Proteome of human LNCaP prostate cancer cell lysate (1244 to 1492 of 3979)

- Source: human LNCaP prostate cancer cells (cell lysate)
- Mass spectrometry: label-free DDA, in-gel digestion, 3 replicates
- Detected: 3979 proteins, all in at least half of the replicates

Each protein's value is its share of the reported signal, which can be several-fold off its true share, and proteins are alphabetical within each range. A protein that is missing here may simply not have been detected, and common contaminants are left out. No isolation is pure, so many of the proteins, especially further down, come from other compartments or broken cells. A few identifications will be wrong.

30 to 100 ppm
symbol	name
AARS2	Alanine--tRNA ligase, mitochondrial
ABAT	4-aminobutyrate aminotransferase, mitochondrial
ABCB7	Iron-sulfur clusters transporter ABCB7, mitochondrial
ACAD9	Complex I assembly factor ACAD9, mitochondrial
ACOT7	Cytosolic acyl coenzyme A thioester hydrolase
ACP1	Low molecular weight phosphotyrosine protein phosphatase
ACTA2	Actin, aortic smooth muscle
ADD1	Alpha-adducin
AHCYL1	S-adenosylhomocysteine hydrolase-like protein 1
AIMP2	Aminoacyl tRNA synthase complex-interacting multifunctional protein 2
AK1	Adenylate kinase isoenzyme 1
AKAP1	A-kinase anchor protein 1, mitochondrial
ALDH16A1	Aldehyde dehydrogenase family 16 member A1
ALDH1A3	Retinaldehyde dehydrogenase 3
AOC1	Diamine oxidase [copper-containing]
AP3D1	AP-3 complex subunit delta-1
ARFIP1	Arfaptin-1
ARG1	Arginase-1
ARL8B	ADP-ribosylation factor-like protein 8B
ATG7	Ubiquitin-like modifier-activating enzyme ATG7
ATP2B1	Plasma membrane calcium-transporting ATPase 1
ATP6V0D1	V-type proton ATPase subunit d 1
ATP9A	Probable phospholipid-transporting ATPase IIA
BCAP31	B-cell receptor-associated protein 31
BCHE	Cholinesterase
BLMH	Bleomycin hydrolase
BOP1	Ribosome biogenesis protein BOP1
BTAF1	TATA-binding protein-associated factor 172
CAB39L	Calcium-binding protein 39-like
CDC5L	Cell division cycle 5-like protein
CDK5RAP3	CDK5 regulatory subunit-associated protein 3
CHERP	Calcium homeostasis endoplasmic reticulum protein
CHID1	Chitinase domain-containing protein 1
CLCN3	H(+)/Cl(-) exchange transporter 3
CLPTM1L	Lipid scramblase CLPTM1L
COASY	Bifunctional coenzyme A synthase
COL6A1	Collagen alpha-1(VI) chain
COPE	Coatomer subunit epsilon
COPS5	COP9 signalosome complex subunit 5
COPS7A	COP9 signalosome complex subunit 7a
CPB2	Carboxypeptidase B2
CRYZ	Quinone oxidoreductase
CSRP1	Cysteine and glycine-rich protein 1
CTPS2	CTP synthase 2
CTSH	Pro-cathepsin H
CUL4A	Cullin-4A
DDAH1	N(G),N(G)-dimethylarginine dimethylaminohydrolase 1
DDX50	ATP-dependent RNA helicase DDX50
DHODH	Dihydroorotate dehydrogenase (quinone), mitochondrial
DHRS4	Dehydrogenase/reductase SDR family member 4
DHX29	ATP-dependent RNA helicase DHX29
DIP2B	Disco-interacting protein 2 homolog B
DNAAF5	Dynein axonemal assembly factor 5
DNAJB1	DnaJ homolog subfamily B member 1
DNAJB11	DnaJ homolog subfamily B member 11
DOCK7	Dedicator of cytokinesis protein 7
DYNC1LI1	Cytoplasmic dynein 1 light intermediate chain 1
ECI2	Enoyl-CoA delta isomerase 2
EDC4	Enhancer of mRNA-decapping protein 4
EFL1	Elongation factor-like GTPase 1
EGFR	Epidermal growth factor receptor
EHD4	EH domain-containing protein 4
EIF3J	Eukaryotic translation initiation factor 3 subunit J
EIF3K	Eukaryotic translation initiation factor 3 subunit K
EIF4E	Eukaryotic translation initiation factor 4E
EIF5	Eukaryotic translation initiation factor 5
ELP1	Elongator complex protein 1
ENAH	Protein enabled homolog
ENTPD6	Ectonucleoside triphosphate diphosphohydrolase 6
EPHX2	Bifunctional epoxide hydrolase 2
EPS15	Epidermal growth factor receptor substrate 15
ERLIN1	Erlin-1
ERO1A	ERO1-like protein alpha
FAM114A1	Protein NOXP20
FEN1	Flap endonuclease 1
FERMT2	Fermitin family homolog 2
FLOT1	Flotillin-1
FLOT2	Flotillin-2
FTH1	Ferritin heavy chain
FUBP3	Far upstream element-binding protein 3
GALE	UDP-glucose 4-epimerase
GALNT2	Polypeptide N-acetylgalactosaminyltransferase 2
GASK1B	Golgi-associated kinase 1B
GEMIN5	Gem-associated protein 5
GGH	Gamma-glutamyl hydrolase
GMPPA	Mannose-1-phosphate guanylyltransferase regulatory subunit alpha
GNAI2	Guanine nucleotide-binding protein G(i) subunit alpha-2
GNAS	Guanine nucleotide-binding protein G(s) subunit alpha isoforms XLas
GOLM2	Protein GOLM2
GPR89B	Golgi pH regulator B
GPS1	COP9 signalosome complex subunit 1
GRB2	Growth factor receptor-bound protein 2
GRK2	Beta-adrenergic receptor kinase 1
GSTK1	Glutathione S-transferase kappa 1
GUSB	Beta-glucuronidase
HDAC1	Histone deacetylase 1
HIBADH	3-hydroxyisobutyrate dehydrogenase, mitochondrial
HMBS	Porphobilinogen deaminase
HMGCS2	Hydroxymethylglutaryl-CoA synthase, mitochondrial
HNRNPUL1	Heterogeneous nuclear ribonucleoprotein U-like protein 1
HS1BP3	HCLS1-binding protein 3
HSD17B12	Very-long-chain 3-oxoacyl-CoA reductase
HSD17B8	(3R)-3-hydroxyacyl-CoA dehydrogenase
HSDL2	Hydroxysteroid dehydrogenase-like protein 2
HTT	Huntingtin
IMPA1	Inositol monophosphatase 1
IPO11	Importin-11
IPO8	Importin-8
IQGAP2	Ras GTPase-activating-like protein IQGAP2
IRAK1	Interleukin-1 receptor-associated kinase 1
ITGA3	Integrin alpha-3
KRT7	Keratin, type II cytoskeletal 7
LACTB2	Endoribonuclease LACTB2
LARP4	La-related protein 4
LARP7	La-related protein 7
LEO1	RNA polymerase-associated protein LEO1
LHPP	Phospholysine phosphohistidine inorganic pyrophosphate phosphatase
LRSAM1	E3 ubiquitin-protein ligase LRSAM1
LYPLA1	Acyl-protein thioesterase 1
MACROH2A1	Core histone macro-H2A.1
MAN1B1	Endoplasmic reticulum mannosyl-oligosaccharide 1,2-alpha-mannosidase
MAT2B	Methionine adenosyltransferase 2 subunit beta
MMS19	MMS19 nucleotide excision repair protein homolog
MRE11	Double-strand break repair protein MRE11
MRPL37	Large ribosomal subunit protein mL37
MRPL39	Large ribosomal subunit protein mL39
MTA1	Metastasis-associated protein MTA1
MTAP	S-methyl-5'-thioadenosine phosphorylase
MTHFD1L	Monofunctional C1-tetrahydrofolate synthase, mitochondrial
MYOF	Myoferlin
NAA10	N-alpha-acetyltransferase 10
NAA25	N-alpha-acetyltransferase 25, NatB auxiliary subunit
NAXE	NAD(P)H-hydrate epimerase
NCAPG	Condensin complex subunit 3
NCLN	BOS complex subunit NCLN
NFIX	Nuclear factor 1 X-type
NIPSNAP2	Protein NipSnap homolog 2
NUP88	Nuclear pore complex protein Nup88
NVL	Nuclear valosin-containing protein-like
PBK	Lymphokine-activated killer T-cell-originated protein kinase
PBRM1	Protein polybromo-1
PCMT1	Protein-L-isoaspartate(D-aspartate) O-methyltransferase
PCYT2	Ethanolamine-phosphate cytidylyltransferase
PDCD4	Programmed cell death protein 4
PDIA5	Protein disulfide-isomerase A5
PDXK	Pyridoxal kinase
PELP1	Proline-, glutamic acid- and leucine-rich protein 1
PEPD	Xaa-Pro dipeptidase
PHF6	PHD finger protein 6
PICALM	Phosphatidylinositol-binding clathrin assembly protein
PIR	Pirin
PITPNB	Phosphatidylinositol transfer protein beta isoform
PLPP1	Phospholipid phosphatase 1
PMPCA	Mitochondrial-processing peptidase subunit alpha
PMPCB	Mitochondrial-processing peptidase subunit beta
POLR2A	DNA-directed RNA polymerase II subunit RPB1
POLR3B	DNA-directed RNA polymerase III subunit RPC2
PPME1	Protein phosphatase methylesterase 1
PPP1R12A	Protein phosphatase 1 regulatory subunit 12A
PPP4R3A	Serine/threonine-protein phosphatase 4 regulatory subunit 3A
PPP6R3	Serine/threonine-protein phosphatase 6 regulatory subunit 3
PPT1	Palmitoyl-protein thioesterase 1
PRKAG1	5'-AMP-activated protein kinase subunit gamma-1
PRKCD	Protein kinase C delta type
PRRC1	Protein PRRC1
PSMD4	26S proteasome non-ATPase regulatory subunit 4
PSMD5	26S proteasome non-ATPase regulatory subunit 5
PSME4	Proteasome activator complex subunit 4
PTGES2	Prostaglandin E synthase 2
PTGES3	Prostaglandin E synthase 3
PTPN11	Tyrosine-protein phosphatase non-receptor type 11
PURA	Transcriptional activator protein Pur-alpha
PWP2	Periodic tryptophan protein 2 homolog
PYCR3	Pyrroline-5-carboxylate reductase 3
PYGL	Glycogen phosphorylase, liver form
RAE1	mRNA export factor RAE1
RANBP1	Ran-specific GTPase-activating protein
RAP1GDS1	Rap1 GTPase-GDP dissociation stimulator 1
RBM4	RNA-binding protein 4
RNF40	E3 ubiquitin-protein ligase BRE1B
RPL18A	Large ribosomal subunit protein eL20
RPL28	Large ribosomal subunit protein eL28
RPS12	Small ribosomal subunit protein eS12
RPS17	Small ribosomal subunit protein eS17
RPS6KA1	Ribosomal protein S6 kinase alpha-1
RRP9	U3 small nucleolar RNA-interacting protein 2
RSU1	Ras suppressor protein 1
RTCA	RNA 3'-terminal phosphate cyclase
SBDS	Ribosome maturation protein SBDS
SCARB1	Scavenger receptor class B member 1
SCP2	Sterol carrier protein 2
SCPEP1	Retinoid-inducible serine carboxypeptidase
SCRIB	Protein scribble homolog
SDCBP	Syntenin-1
SEC24B	Protein transport protein Sec24B
SIGMAR1	Sigma non-opioid intracellular receptor 1
SLC25A22	Mitochondrial glutamate carrier 1
SLK	STE20-like serine/threonine-protein kinase
SMPDL3B	Acid sphingomyelinase-like phosphodiesterase 3b
SNRPA1	U2 small nuclear ribonucleoprotein A'
SNRPD2	Small nuclear ribonucleoprotein Sm D2
SNX6	Sorting nexin-6
SOAT1	Sterol O-acyltransferase 1
SPRYD4	SPRY domain-containing protein 4
SRPRA	Signal recognition particle receptor subunit alpha
SRSF10	Serine/arginine-rich splicing factor 10
SRSF5	Serine/arginine-rich splicing factor 5
SRSF9	Serine/arginine-rich splicing factor 9
SSBP1	Single-stranded DNA-binding protein, mitochondrial
SSR1	Translocon-associated protein subunit alpha
ST3GAL1	CMP-N-acetylneuraminate-beta-galactosamide-alpha-2,3-sialyltransferase 1
STRN	Striatin
SUB1	Activated RNA polymerase II transcriptional coactivator p15
SUGP2	SURP and G-patch domain-containing protein 2
SYNE2	Nesprin-2
TAF15	TATA-binding protein-associated factor 2N
TAGLN2	Transgelin-2
TBCA	Tubulin-specific chaperone A
TBCB	Tubulin-folding cofactor B
TBRG4	FAST kinase domain-containing protein 4
TFAM	Transcription factor A, mitochondrial
THOC2	THO complex subunit 2
TMED4	Transmembrane emp24 domain-containing protein 4
TMEM109	Voltage-gated monoatomic cation channel TMEM109
TMEM214	Transmembrane protein 214
TMEM43	Transmembrane protein 43
TOP2A	DNA topoisomerase 2-alpha
TRIP13	Pachytene checkpoint protein 2 homolog
TRMT10C	tRNA methyltransferase 10 homolog C
TRNT1	CCA tRNA nucleotidyltransferase 1, mitochondrial
TRPM4	Transient receptor potential cation channel subfamily M member 4
U2AF1	Splicing factor U2AF 35 kDa subunit
UBE2L3	Ubiquitin-conjugating enzyme E2 L3
UBE2V1	Ubiquitin-conjugating enzyme E2 variant 1
UCHL5	Ubiquitin carboxyl-terminal hydrolase isozyme L5
UGP2	UTP--glucose-1-phosphate uridylyltransferase
USP47	Ubiquitin carboxyl-terminal hydrolase 47
UTP25	U3 small nucleolar RNA-associated protein 25 homolog
VIM	Vimentin
VPS26A	Vacuolar protein sorting-associated protein 26A
VPS4B	Vacuolar protein sorting-associated protein 4B
WDR75	WD repeat-containing protein 75
WDR77	Methylosome protein WDR77
XRN1	5'-3' exoribonuclease 1
YTHDC2	3'-5' RNA helicase YTHDC2
YTHDF2	YTH domain-containing family protein 2
YWHAH	14-3-3 protein eta
ZFR	Zinc finger RNA-binding protein
ZW10	Centromere/kinetochore protein zw10 homolog